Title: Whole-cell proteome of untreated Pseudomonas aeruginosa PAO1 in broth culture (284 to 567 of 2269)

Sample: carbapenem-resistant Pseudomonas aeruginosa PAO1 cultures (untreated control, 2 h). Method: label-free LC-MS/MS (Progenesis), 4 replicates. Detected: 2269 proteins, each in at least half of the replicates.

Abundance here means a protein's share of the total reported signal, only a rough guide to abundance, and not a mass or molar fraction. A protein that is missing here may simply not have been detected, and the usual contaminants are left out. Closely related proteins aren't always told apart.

284. Phosphoribosylformylglycinamidine cyclo-ligase (purM) [Q9I513]	0.051%
285. tyrosyl-tRNA synthetase 2 (PA0668)	0.051%
286. Cell division protein FtsA (ftsA) [P47203]	0.051%
287. purine nucleosidase Nuh (PA0143)	0.05%
288. hypothetical protein (PA4842)	0.05%
289. hypothetical protein (PA1324)	0.049%
290. Aldehyde dehydrogenase (PA5312)	0.049%
291. Cytochrome c551 peroxidase (ccpA) [P14532]	0.048%
292. UPF0339 protein PA0329 (PA0329) [Q9I6G2]	0.048%
293. probable enoyl-CoA hydratase/isomerase (PA0745)	0.048%
294. Arginine--tRNA ligase (argS) [Q9HUC8]	0.047%
295. Glucans biosynthesis protein G (opgG) [Q9HUA5]	0.047%
296. Small ribosomal subunit protein uS19 (rpsS) [Q9HWD9]	0.047%
297. Type VI secretion system sheath protein TssC1 (tssC1) [Q9I748]	0.046%
298. Ribose-phosphate pyrophosphokinase (prs) [Q9HVC5]	0.046%
299. hypothetical protein (PA4632)	0.046%
300. 2,3-bisphosphoglycerate-independent phosphoglycerate mutase (gpmI) [Q9HU53]	0.045%
301. 6,7-dimethyl-8-ribityllumazine synthase (ribH) [Q9HWX5]	0.045%
302. Chaperone protein ClpB (clpB) [Q9HVN5]	0.045%
303. Acetyltransferase PA5475 (PA5475) [Q9HT95]	0.045%
304. cysteine synthase A (PA2709)	0.045%
305. Putative 4-hydroxy-4-methyl-2-oxoglutarate aldolase (PA1772) [Q9I2W7]	0.044%
306. probable short-chain dehydrogenase (PA1344)	0.044%
307. Probable coniferyl aldehyde dehydrogenase (calB) [Q9I6C8]	0.044%
308. Phosphoglucosamine mutase (glmM) [Q9HV50]	0.044%
309. Aspartate-semialdehyde dehydrogenase (asd) [Q51344]	0.043%
310. Phosphoheptose isomerase (gmhA) [Q9HVZ0]	0.043%
311. Fructose-1,6-bisphosphatase class 1 (fbp) [Q9HU73]	0.043%
312. probable thioredoxin (PA4061)	0.043%
313. amino acid (lysine/arginine/ornithine/histidine/octopine) ABC transporter periplasmic binding protein (PA5153)	0.043%
314. Arginine biosynthesis bifunctional protein ArgJ (argJ) [Q9HW04]	0.043%
315. Phosphoserine aminotransferase (serC) [Q9HZ66]	0.042%
316. hypothetical protein (PA0856)	0.041%
317. Glycine dehydrogenase (decarboxylating) 1 (gcvP1) [Q9I137]	0.041%
318. ribonuclease E (PA2976)	0.041%
319. probable short-chain dehydrogenase (PA4389)	0.041%
320. probable DNA binding protein (PA3940)	0.041%
321. putative isovaleryl-CoA dehydrogenase (PA2015)	0.04%
322. probable FAD-dependent monooxygenase (PA4190)	0.04%
323. probable oxidoreductase (PA1833)	0.04%
324. Spermidine-binding periplasmic protein SpuE (spuE) [Q9I6J0]	0.04%
325. conserved hypothetical protein (PA4423)	0.04%
326. probable zinc protease (PA0372)	0.04%
327. hypothetical protein (PA0388)	0.04%
328. Uracil phosphoribosyltransferase (upp) [Q9HVE6]	0.039%
329. peptidyl-prolyl cis-trans isomerase SlyD (PA0837)	0.039%
330. conserved hypothetical protein (PA5245)	0.039%
331. probable binding protein component of ABC transporter (PA5076)	0.039%
332. Histidinol dehydrogenase (hisD) [Q9HVW9]	0.039%
333. Methionine--tRNA ligase (metG) [Q9HYC7]	0.039%
334. alcohol dehydrogenase (Zn-dependent) (PA2119)	0.038%
335. 2-aminobenzoylacetyl-CoA thioesterase (pqsE) [P20581]	0.038%
336. beta-ketoacyl-acyl carrier protein synthase II (PA2965)	0.038%
337. B-type flagellar hook-associated protein 2 (fliD) [Q9K3C5]	0.038%
338. Beta-ketodecanoyl-[acyl-carrier-protein] synthase (PA3286) [Q9HYV7]	0.038%
339. Lipoamide acyltransferase component of branched-chain alpha-keto acid dehydrogenase complex (bkdB) [Q9I1M0]	0.038%
340. citrate synthase 2 (PA0795)	0.038%
341. Glycine cleavage system H protein 1 (gcvH1) [Q9I136]	0.038%
342. Motility hub protein FimV (fimV) [Q9HZA6]	0.037%
343. NADH-quinone oxidoreductase subunit C/D (nuoC) [Q9I0J9]	0.037%
344. Phosphoribosylamine--glycine ligase (purD) [Q9HUV8]	0.037%
345. Putrescine--pyruvate aminotransferase (spuC) [Q9I6J2]	0.037%
346. Ferric uptake regulation protein (fur) [Q03456]	0.037%
347. hypothetical protein (PA0946)	0.036%
348. nucleoside diphosphate kinase regulator (PA5274)	0.036%
349. Uncharacterized protein PA3922 (PA3922) [Q9HX91]	0.036%
350. Adenylosuccinate lyase (purB) [Q9I0K9]	0.036%
351. 2-oxoisovalerate dehydrogenase subunit alpha (bkdA1) [Q9I1M2]	0.036%
352. conserved hypothetical protein (PA0974)	0.036%
353. Beta-ketoacyl-[acyl-carrier-protein] synthase FabY (fabY) [Q9HU15]	0.036%
354. Cytochrome c oxidase, cbb3-type, CcoO subunit (PA1556)	0.035%
355. Bifunctional purine biosynthesis protein PurH (purH) [Q9HUV9]	0.035%
356. Large ribosomal subunit protein uL29 (rpmC) [Q9HWE3]	0.035%
357. Small ribosomal subunit protein uS17 (rpsQ) [Q9HWE4]	0.035%
358. Bifunctional protein GlmU (glmU) [Q9HT22]	0.035%
359. probable bacterioferritin (PA4880)	0.035%
360. probable short-chain dehydrogenase (PA4907)	0.035%
361. probable iron-binding protein IscU (PA3813)	0.035%
362. Phenylalanine-4-hydroxylase (phhA) [P43334]	0.034%
363. probable ClpA/B protease ATP binding subunit (PA0459)	0.034%
364. conserved hypothetical protein (PA3040)	0.034%
365. Large ribosomal subunit protein bL32 (rpmF) [Q9HZN4]	0.034%
366. dTDP-D-glucose 4,6-dehydratase (PA5161)	0.034%
367. Fe(3+)-pyochelin receptor (fptA) [P42512]	0.034%
368. Pyochelin synthase PchD (pchD) [Q9HWG3]	0.034%
369. conserved hypothetical protein (PA3731)	0.034%
370. Cytochrome c oxidase, cbb3-type, CcoO subunit (PA1553)	0.034%
371. conserved hypothetical protein (PA5303)	0.034%
372. hypothetical protein (PA0421)	0.034%
373. Transcriptional regulatory protein PmpR (pmpR) [Q51423]	0.033%
374. NH(3)-dependent NAD(+) synthetase (nadE) [Q9HUP3]	0.033%
375. Bifunctional enzyme CysN/CysC (cysNC) [O50274]	0.033%
376. hypothetical protein (PA2707)	0.033%
377. probable iron-sulfur protein (PA4131)	0.033%
378. hydrazone dehydrogenase, HdhA (PA4022)	0.032%
379. oligopeptidase A (PA0067)	0.032%
380. Putative hydro-lyase PA2116 (PA2116) [Q9I1Z9]	0.032%
381. PA2234	0.032%
382. hypothetical protein (PA0317)	0.032%
383. Gamma-glutamyl phosphate reductase (proA) [Q9HX20]	0.032%
384. Aminomethyltransferase (gcvT) [Q9HTX5]	0.032%
385. Electron transfer flavoprotein-ubiquinone oxidoreductase (PA2953) [Q9HZP5]	0.031%
386. 3-hydroxydecanoyl-[acyl-carrier-protein] dehydratase (fabA) [O33877]	0.031%
387. Serine hydroxymethyltransferase 2 (glyA2/glyA1) [Q9I138]	0.031%
388. chromosome partitioning protein Spo0J (PA5562)	0.031%
389. Aspartate--tRNA(Asp/Asn) ligase (aspS) [Q51422]	0.031%
390. ATP-dependent RNA helicase RhlB (rhlB) [Q9HXE5]	0.031%
391. Glutamate--tRNA ligase (gltX) [Q9XCL6]	0.031%
392. hypothetical protein (PA1789)	0.031%
393. alcohol dehydrogenase class III (PA3629)	0.03%
394. Na(+)-translocating NADH-quinone reductase subunit A (nqrA) [Q9HZK6]	0.03%
395. Diaminopimelate decarboxylase (lysA) [P19572]	0.03%
396. Peptidyl-prolyl cis-trans isomerase A (ppiA) [Q59641]	0.03%
397. molybdopterin biosynthetic protein B2 (PA3029)	0.03%
398. Amidophosphoribosyltransferase (purF) [Q51342]	0.03%
399. probable cystathionine gamma-lyase (PA0400)	0.029%
400. Pyridoxine/pyridoxamine 5'-phosphate oxidase (pdxH) [Q9I4S5]	0.029%
401. Ubiquinone/menaquinone biosynthesis C-methyltransferase UbiE (ubiE) [Q9HUC0]	0.029%
402. hypothetical protein (PA0943)	0.029%
403. conserved hypothetical protein (PA4673)	0.029%
404. probable short-chain dehydrogenase (PA2554)	0.029%
405. Phosphogluconate dehydratase (edd) [P31961]	0.029%
406. conserved hypothetical protein (PA3801)	0.029%
407. probable transcarboxylase subunit (PA5435)	0.029%
408. PA1657	0.029%
409. Peptide methionine sulfoxide reductase MsrA (msrA) [Q9HUF1]	0.029%
410. conserved hypothetical protein (PA3931)	0.029%
411. NADH-quinone oxidoreductase subunit B (nuoB) [Q9I0K0]	0.028%
412. PA1339	0.028%
413. Large ribosomal subunit protein bL27 (rpmA) [Q9HVL7]	0.028%
414. Pyridoxine 5'-phosphate synthase (pdxJ) [Q9I5G5]	0.028%
415. hypothetical protein (PA3022)	0.028%
416. Cyclic di-GMP-binding protein PA4395 (PA4395) [Q9HW11]	0.028%
417. NADH-quinone oxidoreductase subunit F (nuoF) [Q9I0J7]	0.028%
418. probable biotin carboxylase subunit of a transcarboxylase (PA5436)	0.028%
419. Serine--tRNA ligase (serS) [Q9I0M6]	0.028%
420. Probable malate:quinone oxidoreductase 2 (mqo2) [Q9HVF1]	0.028%
421. ATP-dependent Clp protease proteolytic subunit 2 (clpP2) [Q9HYR9]	0.028%
422. Outer-membrane lipoprotein carrier protein (lolA) [Q9I0M4]	0.028%
423. 4-hydroxy-3-methylbut-2-en-1-yl diphosphate synthase (flavodoxin) (ispG) [Q9HXJ4]	0.028%
424. Two-component response regulator PhoP (phoP) [Q9I4F9]	0.028%
425. nitrogen regulatory protein P-II 2 (PA5288)	0.028%
426. Probable binding protein component of ABC iron transporter PA5217 (PA5217) [Q9HTX3]	0.027%
427. Isocitrate lyase (PA2634) [Q9I0K4]	0.027%
428. PA5200	0.027%
429. glutaryl-CoA dehydrogenase (PA0447)	0.027%
430. Chaperone protein DnaJ (dnaJ) [Q9HV44]	0.027%
431. conserved hypothetical protein (PA4463)	0.027%
432. thioredoxin reductase 1 (PA2616)	0.027%
433. PA2232	0.026%
434. ATP synthase subunit delta (atpH) [Q9HT17]	0.026%
435. probable antioxidant protein (PA3450)	0.026%
436. Porin B (oprB) [Q51485]	0.026%
437. N-succinylglutamate 5-semialdehyde dehydrogenase (astD) [O50174]	0.026%
438. N-acetyl-gamma-glutamyl-phosphate reductase (PA0662)	0.026%
439. hypothetical protein (PA3031)	0.025%
440. ornithine decarboxylase (PA4519)	0.025%
441. conserved hypothetical protein (PA3822)	0.025%
442. Bacterial ferritin (ftnA) [Q9HWF9]	0.025%
443. succinate dehydrogenase (C subunit) (PA1581)	0.025%
444. Threonine synthase (thrC) [P29363]	0.025%
445. NAD-dependent malic enzyme (maeA) [Q9HYD5]	0.025%
446. UDP-4-amino-4-deoxy-L-arabinose--oxoglutarate aminotransferase (arnB) [Q9HY65]	0.025%
447. PA4493	0.025%
448. Acetylglutamate kinase (argB) [Q9HTN2]	0.025%
449. conserved hypothetical protein (PA4454)	0.025%
450. hypothetical protein (PA0315)	0.025%
451. hypothetical protein (PA3716)	0.024%
452. nitrite reductase precursor (PA0519)	0.024%
453. octaprenyl-diphosphate synthase (PA4569)	0.024%
454. probable acyl-CoA dehydrogenase (PA0506)	0.024%
455. Porphobilinogen deaminase (hemC) [Q60169]	0.024%
456. PA1658	0.024%
457. N-succinylarginine dihydrolase (astB) [O50175]	0.024%
458. Probable malate:quinone oxidoreductase 1 (mqo1) [Q9HYF4]	0.024%
459. Anthranilate synthase component 1 (trpE) [P20580]	0.024%
460. Tryptophan--tRNA ligase (trpS) [Q9HVX6]	0.024%
461. Fumarate hydratase class II 1 (fumC1) [Q9I587]	0.024%
462. Cysteine--tRNA ligase (cysS) [Q9I2U7]	0.024%
463. Dihydroorotase-like protein (pyrC') [Q51551]	0.024%
464. malonyl-CoA-[acyl-carrier-protein] transacylase (PA2968)	0.024%
465. Maleylacetoacetate isomerase (maiA) [P57109]	0.024%
466. ferric iron-binding periplasmic protein HitA (PA4687)	0.024%
467. NADH-quinone oxidoreductase subunit E (nuoE) [Q9I0J8]	0.024%
468. PA3677	0.024%
469. Orotate phosphoribosyltransferase (pyrE) [P50587]	0.024%
470. Fatty acid oxidation complex subunit alpha (fadB) [Q9HZJ2]	0.024%
471. Alanine--tRNA ligase (alaS) [Q9I553]	0.024%
472. conserved hypothetical protein (PA3302)	0.023%
473. conserved hypothetical protein (PA3440)	0.023%
474. L-cysteine transporter of ABC system FliY (PA0314)	0.023%
475. Protein PilH (pilH) [P43501]	0.023%
476. carboxyphosphonoenolpyruvate phosphonomutase (PA0796)	0.023%
477. probable peptidyl-prolyl cis-trans isomerase, FkbP-type (PA4558)	0.023%
478. Glycine--tRNA ligase beta subunit (glyS) [Q9I7B8]	0.023%
479. Transcriptional regulator FleQ (fleQ) [G3XCV0]	0.023%
480. 5-oxoprolinase subunit A 2 (pxpA2) [Q9I203]	0.023%
481. long-chain-fatty-acid--CoA ligase (PA3299)	0.023%
482. Tryptophan synthase beta chain (trpB) [P07345]	0.023%
483. hypothetical protein (PA0371)	0.023%
484. conserved hypothetical protein (PA4426)	0.023%
485. Signal peptidase I (lepB) [Q9I5G7]	0.022%
486. conserved hypothetical protein (PA4474)	0.022%
487. ATP phosphoribosyltransferase (hisG) [Q9HVW8]	0.022%
488. ATP phosphoribosyltransferase regulatory subunit (hisZ) [Q9HUM5]	0.022%
489. probable carbamoyl transferase (PA5005)	0.022%
490. Dihydroorotase (pyrC) [P72170]	0.022%
491. Phosphomethylpyrimidine synthase (thiC) [Q9HUJ2]	0.022%
492. 1-(5-phosphoribosyl)-5-[(5-phosphoribosylamino)methylideneamino] imidazole-4-carboxamide isomerase (hisA) [Q9HU43]	0.021%
493. Homoserine dehydrogenase (hom) [P29365]	0.021%
494. NADH-quinone oxidoreductase subunit G (nuoG) [Q9I0J6]	0.021%
495. conserved hypothetical protein (PA2854)	0.021%
496. Glucose-6-phosphate isomerase (pgi) [Q9HV67]	0.021%
497. Bifunctional protein HldE (hldE) [Q9HUG9]	0.021%
498. phospho-2-dehydro-3-deoxyheptonate aldolase (PA1750)	0.021%
499. N5-carboxyaminoimidazole ribonucleotide mutase (purE) [P72157]	0.021%
500. Cytochrome c-type biogenesis protein CycH (cycH) [Q9I3M9]	0.021%
501. Phosphopantetheine adenylyltransferase (coaD) [Q9I6D1]	0.021%
502. Tol-Pal system protein TolQ (tolQ) [P50598]	0.021%
503. Glutathione hydrolase proenzyme (ggt) [Q9I406]	0.021%
504. Bifunctional polymyxin resistance protein ArnA (arnA) [Q9HY63]	0.021%
505. transcriptional regulator CysB (PA1754)	0.021%
506. probable carbonic anhydrase (PA0102)	0.02%
507. Lon protease (PA1803)	0.02%
508. sulfate-binding protein precursor (PA0283)	0.02%
509. O-succinylhomoserine sulfhydrylase (metZ) [P55218]	0.02%
510. catabolite repression control protein (PA5332)	0.02%
511. Indole-3-glycerol phosphate synthase (trpC) [P20577]	0.02%
512. Dihydroxy-acid dehydratase (ilvD) [Q9I6E0]	0.02%
513. threonine dehydratase, biosynthetic (PA0331)	0.02%
514. probable ATP-dependent RNA helicase (PA0428)	0.02%
515. Methyl-accepting chemotaxis protein McpB (mcpB) [Q9I6V6]	0.02%
516. Carbamoyl phosphate synthase small chain (carA) [P38098]	0.02%
517. UDP-N-acetylmuramate--L-alanine ligase (murC) [Q9HW02]	0.019%
518. hypothetical protein (PA4372)	0.019%
519. Aminopeptidase (lap) [Q9HZQ8]	0.019%
520. Argininosuccinate lyase (argH) [P50987]	0.019%
521. methylcrotonyl-CoA carboxylase, beta-subunit (PA2014)	0.019%
522. Triosephosphate isomerase (tpiA) [Q9HV51]	0.019%
523. hypothetical protein (PA5528)	0.019%
524. 3-ketoacyl-CoA thiolase (fadA) [Q9HZJ3]	0.019%
525. conserved hypothetical protein (PA2345)	0.019%
526. 2-dehydro-3-deoxyphosphooctonate aldolase (kdsA) [Q9ZFK4]	0.019%
527. Malate synthase G (glcB) [Q9I636]	0.019%
528. hypothetical protein (PA1767)	0.019%
529. Imidazoleglycerol-phosphate dehydratase (hisB) [Q9HU41]	0.018%
530. PA2235	0.018%
531. Low specificity L-threonine aldolase (ltaE) [Q9HTF1]	0.018%
532. Positive alginate biosynthesis regulatory protein (algR) [P26275]	0.018%
533. UDP-3-O-acylglucosamine N-acyltransferase (lpxD) [Q9HXY6]	0.018%
534. thiol:disulfide interchange protein DsbC (PA3737)	0.018%
535. conserved hypothetical protein (PA3729)	0.018%
536. Cell division protein ZipA (zipA) [Q9I3I5]	0.018%
537. Large ribosomal subunit protein bL33 (rpmG) [Q9HTN9]	0.018%
538. conserved hypothetical protein (PA3481)	0.018%
539. Glycine--tRNA ligase alpha subunit (glyQ) [Q9I7B7]	0.018%
540. Histidine--tRNA ligase (hisS) [Q9HXJ5]	0.018%
541. hypothetical protein (PA2331)	0.018%
542. 2-isopropylmalate synthase (leuA) [Q9HXK5]	0.018%
543. Zinc chaperone CobW (cobW) [Q9HZQ2]	0.018%
544. hypothetical protein (PA4163)	0.018%
545. Bifunctional chorismate mutase/prephenate dehydratase (pheA) [Q9HZ67]	0.018%
546. hypothetical protein (PA5257)	0.018%
547. peptidyl-prolyl cis-trans isomerase C2 (PA4176)	0.018%
548. poly(A) polymerase (PA4727)	0.018%
549. DNA gyrase subunit B (gyrB) [Q9I7C2]	0.018%
550. Tryptophan synthase alpha chain (trpA) [P07344]	0.017%
551. hypothetical protein (PA3691)	0.017%
552. Protein phosphatase CheZ (cheZ) [Q51434]	0.017%
553. dehydrocarnitine CoA transferase, DchB (PA2000)	0.017%
554. hypothetical protein (PA2330)	0.017%
555. Translation initiation factor IF-1 (infA) [P65116]	0.017%
556. Membrane-bound lysozyme inhibitor of C-type lysozyme (mliC) [Q9I574]	0.017%
557. Formate-dependent phosphoribosylglycinamide formyltransferase (purT) [Q9HXP3]	0.017%
558. hypothetical protein (PA3614)	0.017%
559. Large-conductance mechanosensitive channel (mscL) [Q9HVH7]	0.017%
560. 3-hydroxyacyl-[acyl-carrier-protein] dehydratase FabZ (fabZ) [Q9HXY7]	0.017%
561. RNA polymerase sigma factor RpoS (rpoS) [P45684]	0.017%
562. Aspartate carbamoyltransferase catalytic subunit (pyrB) [Q59653]	0.017%
563. UTP--glucose-1-phosphate uridylyltransferase (galU) [Q9I291]	0.017%
564. UPF0502 protein PA3453 (PA3453) [Q9HYF3]	0.017%
565. hypothetical protein (PA0449)	0.017%
566. 3-dehydroquinate synthase (aroB) [P34002]	0.017%
567. bacterioferritin comigratory protein (PA1008)	0.017%